CAMK2G (Calcium/calmodulin-dependent protein kinase), Gallus gallus [E1BZ86]

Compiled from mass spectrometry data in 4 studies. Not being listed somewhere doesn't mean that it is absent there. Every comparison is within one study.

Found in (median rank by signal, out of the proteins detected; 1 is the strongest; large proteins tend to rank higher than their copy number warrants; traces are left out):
- DT40 cells	#2300 of 6100 (1 study)
- brain	#3000 of 6300 (1 study)
- bursa of Fabricius (Gallus gallus with Reticuloendotheliosis virus)	#3400 of 5600 (1 study)

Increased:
- chondrogenic micromass cultures from chicken embryonic limb bud chondroprogenitor cells | day 15 vs day 1 of chondrogenic culture | 2.8× (n=3)
- chondrogenic micromass cultures from chicken embryonic limb bud chondroprogenitor cells | day 6 vs day 1 of chondrogenic culture | 2.9× (n=3)